**Staphylococcus aureus rpe (Ribulose-phosphate 3-epimerase)**

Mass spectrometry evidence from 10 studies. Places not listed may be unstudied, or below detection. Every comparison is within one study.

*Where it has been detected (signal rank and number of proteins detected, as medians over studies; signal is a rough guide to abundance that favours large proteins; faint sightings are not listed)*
- cultured cells | no. 810 of 1500 (9 studies, middle half 670 to 960)

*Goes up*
- 16 h vs 3 h of growth [secreted proteins from Staphylococcus aureus USA300 LAC cultures grown in TSB]: 1.9x (n=4)
- growth on bovine serum vs growth on BHI [Staphylococcus aureus JE2 (MRSA) cultures grown on agar]: 1.6x (n=5)

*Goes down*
- growth in milk vs growth on BHI [Staphylococcus aureus JE2 (MRSA) cultures grown on agar]: quantified only in BHI (n=5)
- growth in milk vs growth on bovine serum [Staphylococcus aureus JE2 (MRSA) cultures grown on agar]: quantified only in Serum (n=5)